Title: Glycine max GLYMA_16G101200 (GRAM domain-containing protein)

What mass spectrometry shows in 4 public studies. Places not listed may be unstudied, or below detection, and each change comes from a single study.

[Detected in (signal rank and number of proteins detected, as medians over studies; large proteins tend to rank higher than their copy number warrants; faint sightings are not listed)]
• seed	no. 620 of 3500 (1 study)
• alternative protein food	no. 1700 of 4300 (1 study)
• leaf	no. 3100 of 7200 (1 study)
• root	no. 3300 of 5500 (1 study)